== Elovl1 Very long chain fatty acid elongase 1 in Mus musculus ==

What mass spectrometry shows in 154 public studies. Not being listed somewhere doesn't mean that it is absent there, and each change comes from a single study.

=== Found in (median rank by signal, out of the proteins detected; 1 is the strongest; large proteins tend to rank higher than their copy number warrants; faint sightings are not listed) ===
- liver-recruited macrophages	no. 500 of 4600 (1 study)
- granulosa cells	no. 630 of 3200 (1 study)
- Hoxb8-derived neutrophils	no. 840 of 3900 (1 study)
- IMG microglial cells	no. 1300 of 7700 (2 studies, 1000 to 1600)
- Hoxb8 progenitor cells	no. 1300 of 4800 (1 study)
- spinal cord macrophages	no. 1800 of 8400 (1 study)
- MutuDC cells	no. 1800 of 6400 (1 study)
- cultured microglia	no. 2000 of 7000 (1 study)
- circle of Willis	no. 1500 of 4000 (1 study)
- brain endothelial cells	no. 2000 of 5500 (3 studies, 1800 to 2100)
- superior mesenteric artery	no. 1400 of 2400 (1 study)
- MIN6 cells	no. 2600 of 8300 (1 study)
- small intestine	no. 2300 of 6900 (1 study)
- Hepa 1-6 cells	no. 2200 of 6100 (2 studies, 920 to 3600)
- intestinal organoids	no. 2100 of 5300 (2 studies, 1800 to 2500)
- lung	no. 2300 of 6000 (10 studies, middle half 1700 to 2700)
- gastric epithelial cells	no. 2100 of 4400 (1 study)
- preosteoclasts	no. 2300 of 5600 (1 study)
- colon epithelium (Mus musculus with Citrobacter rodentium)	no. 2500 of 6300 (1 study)
- osteoclasts	no. 1900 of 3400 (1 study)
- sciatic nerve	no. 2500 of 5800 (4 studies, 1800 to 2900)
- Y1 cells	no. 1900 of 3400 (1 study)
- bone marrow-derived macrophages	no. 2600 of 6200 (5 studies, 1100 to 4500)
- alveolar macrophages	no. 2100 of 4000 (1 study)
- fibroblasts	no. 2700 of 6400 (2 studies, 1600 to 3800)
- microglia	no. 2800 of 6700 (4 studies, 2300 to 6400)
- NCU10K cells	no. 2100 of 3600 (1 study)
- bEnd.3 cells	no. 2500 of 5300 (2 studies, 2100 to 3000)
- natural killer cells	no. 2400 of 4600 (2 studies, 2100 to 2700)
- γδT17 cells	no. 2700 of 6100 (1 study)
- reprogrammed hepatocytes	no. 2200 of 3800 (1 study)
- splenic red pulp macrophages	no. 2900 of 6400 (1 study)
- intestinal epithelial cells	no. 3100 of 7300 (1 study)
- hepatocytes	no. 3100 of 7100 (2 studies, 2900 to 3300)
- cytotoxic T cells	no. 3000 of 6700 (4 studies, 2700 to 4500)
- T cells	no. 3300 of 7400 (1 study)
- pancreas	no. 3500 of 7900 (1 study)
- embryonic fibroblasts	no. 3300 of 6700 (10 studies, middle half 2700 to 4000)
- peritoneal mast cells	no. 2800 of 4700 (1 study)
- visceral adipose tissue	no. 3800 of 8700 (1 study)
- BV-2 cells	no. 3200 of 6200 (3 studies, 2300 to 4000)
- dorsal root ganglion	no. 3900 of 8800 (2 studies, 3400 to 4300)
- CD8+ T cells	no. 3500 of 7100 (5 studies, 1800 to 4300)
- ML-1 cells	no. 3500 of 7000 (1 study)
- colon	no. 4000 of 9400 (2 studies, 3700 to 4300)
- thoracic aorta	no. 3700 of 7900 (1 study)
- subcutaneous adipose tissue	no. 4000 of 8700 (1 study)
- paw skin	no. 3600 of 6900 (2 studies, 3300 to 3800)
- peritoneal macrophages	no. 3600 of 6800 (1 study)
- primary myoblasts	no. 2800 of 4100 (1 study)
- pericytes	no. 3100 of 5000 (1 study)
- peritoneal exudate cells	no. 3000 of 4700 (1 study)
- colon epithelial cells	no. 3800 of 7300 (2 studies, 3500 to 4000)
- liver	no. 3400 of 5800 (18 studies, middle half 2700 to 4100)
- liver endothelial cells	no. 2900 of 4100 (1 study)
- pancreatic islets	no. 4100 of 8500 (2 studies, 3800 to 4400)
- C2C12 cells	no. 3800 of 7200 (1 study)
- embryonic stem cells	no. 3300 of 5300 (5 studies, 1600 to 4100)
- hepatoma cells	no. 4200 of 8600 (1 study)
- RAW264.7 cells	no. 3200 of 4900 (1 study)
- NIH-3T3 cells	no. 3200 of 4900 (1 study)
- cardiomyocytes	no. 3500 of 5500 (1 study)
- Ba/F3 cells	no. 3600 of 5700 (1 study)
- spleen	no. 4400 of 8300 (3 studies, 3800 to 4600)
- CD4+ T cells	no. 4100 of 7100 (4 studies, 3000 to 4700)
- B16 cells	no. 3800 of 5600 (1 study)
- lung tumor	no. 3800 of 5500 (1 study)
- LM3 cells	no. 3900 of 5800 (1 study)
- brown adipose tissue	no. 4300 of 7000 (2 studies, 3700 to 4900)
- stomach	no. 4700 of 8000 (2 studies, 4100 to 5400)
- tenocytes	no. 4300 of 6200 (1 study)
- blood progenitor cells	no. 5000 of 8300 (1 study)
- intestine	no. 4900 of 8000 (1 study)
- kidney	no. 4900 of 7400 (5 studies, 3500 to 5900)

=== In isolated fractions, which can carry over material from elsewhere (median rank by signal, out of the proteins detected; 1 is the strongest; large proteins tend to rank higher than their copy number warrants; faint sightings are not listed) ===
- testis, extracellular vesicles	no. 110 of 500 (1 study)
- bone marrow, membranes	no. 1500 of 8500 (1 study)
- embryonic stem cells, nucleus	no. 1700 of 6700 (1 study)

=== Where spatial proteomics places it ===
- endoplasmic reticulum and golgi apparatus	E14TG2a cells

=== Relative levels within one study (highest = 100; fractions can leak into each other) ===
- cultured microglia 100, BV-2 cells 88, microglia 15
- fractions of 4T1 cells: motile vesicles 100, blebbisomes 37, 2800 g pellet 26, large extracellular vesicles 12, down to small extracellular vesicles 2

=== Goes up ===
- Myc knockout vs control [splenic follicular B cells from mice, sorted and activated in culture with anti-IgM and IL-4 for 24 h]: 1.5x (n=3)
- Compound 27 Elovl1 inhibitor (7 days) vs vehicle [membrane fraction of bone marrow cells from INR leukemic mice co-cultured with bone marrow endothelial cells]: 3.4x (n=3)
- 4 weeks vs 1 week of age [brain of C57BL/6J mice]: 1.6x (n=9)
- CD3/CD28 activation for 24 h vs non-stimulated, empty vector [primary CD4+ T cells from mice transduced with an empty vector]: 2.1x (n=4)
- CD3/CD28 activation for 48 h vs non-stimulated, empty vector [primary CD4+ T cells from mice transduced with an empty vector]: 3.3x (n=4)
- CD3/CD28 stimulation for 48 h vs not stimulated, Foxk1 knockout [CD8+ T cells from wild-type mice]: 2.1x (n=4)
- wild-type C. rodentium-attached cells (6 dpi) vs uninfected [EpCAM+ colonic epithelial cells sorted from distal colon of C57BL/6 mice]: 2.3x (n=3)
- CRM12 C. rodentium-attached cells (6 dpi) vs uninfected [EpCAM+ colonic epithelial cells sorted from distal colon of C57BL/6 mice]: 2.5x (n=3)
- Elp3 knockout vs control, both with 50 nM rapamycin [mouse EPP2 pancreatic cancer cells with doxycycline-induced Cas9]: 1.7x (n=5)
- wild-type Citrobacter rodentium infection vs uninfected [intestinal epithelial cells isolated from the colon of mice]: 1.8x (n=2)
- IL-4 and IL-33 vs untreated [cultured primary mouse mast cells]: 1.5x (n=4)
- IgE, IL-4 and IL-33 vs untreated [cultured primary mouse mast cells]: 2.6x (n=4)
- osmotic stress (sucrose 450 mosm/L, 24 h) vs control medium, both mock transfected [mouse embryonic fibroblast (MEF) cells]: quantified only in mock osmotic (n=5)
- cerulein-induced acute pancreatitis vs sham [pancreas of mice]: 1.7x (n=6)
- imiquimod with vehicle gel vs vehicle gel only [back skin of adult mice]: 2.1x (n=6)

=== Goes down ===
- activated vs naive [primary B cells from mouse lymph nodes]: 1.8x (n=3)
- TLR9 ligand added vs none, in Rock1 knockout B cells stimulated with anti-IgM and anti-CD40 [splenic CD23+ B cells from mice, purified and stimulated in vitro]: 1.4x (n=4)
- anti-CD40 (40 h) vs naive [B cells purified from lymph nodes of adult C57BL/6 mice]: 3x (n=3)
- quizartinib (24 h) vs untreated [mouse Ba/F3 cells expressing FLT3-ITD with the insertion in the juxtamembrane domain]: 2.1x (n=4)
- CYLD-deficient vs wild-type, day 3 of reprogramming [mouse embryonic fibroblasts and early iPSC colonies during reprogramming with Yamanaka factors]: 1.9x (n=3)
- CYLD-deficient vs wild-type, day 4 of reprogramming [mouse embryonic fibroblasts and early iPSC colonies during reprogramming with Yamanaka factors]: 1.9x (n=3)
- day 3 vs day 0 of reprogramming, CYLD-deficient [mouse embryonic fibroblasts and early iPSC colonies during reprogramming with Yamanaka factors]: 2.4x (n=3)
- 120 h vs 0 h [mouse embryonic stem cell-derived gastruloids]: 1.5x (n=3)
- LPS (6 h) vs untreated [immortalized mouse macrophages (wild type)]: 3.2x (n=3)
- late 1-cell embryo vs MII oocyte [mouse oocytes and preimplantation embryos]: quantified only in MII oocyte (n=3)
- high-fat diet vs chow diet, both vehicle-treated [liver tissue of adult male C57BL/6N mice on a high-fat diet vs liver tissue of adult male C57BL/6N mice on a chow diet]: 1.8x (n=3)
- postnatal day 15 vs day 10 [oocytes isolated from mouse ovaries]: 2.6x (n=6)
- 14-week-old vs 4-week-old females [sciatic nerve of C57BL/6J mice]: 2.6x (n=3)
- smooth muscle-specific LRP1 knockout vs wild type [superior mesenteric artery of 14-week-old mice]: quantified only in wild type (n=4)

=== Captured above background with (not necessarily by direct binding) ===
- APEX2-CDK3 proximity labeling vs control AAV [biotin-phenol proximity-labeled streptavidin pull-downs from AAV-infected primary mouse cortical neurons]: quantified only in APEX2-CDK3 (n=3)

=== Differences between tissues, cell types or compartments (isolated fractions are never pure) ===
- MoVes vs small EVs [extracellular vesicles from mouse 4T1 breast cancer cells]: 65x higher (n=3)
- MoVes vs large EVs [extracellular vesicles from mouse 4T1 breast cancer cells]: 7.1x higher (n=3)
- brain capillary fraction vs whole brain lysate [Mus musculus]: quantified only in brain capillaries (n=4)
- dorsal spinal cord vs dorsal root ganglia [Mus musculus]: 2.6x lower (n=6)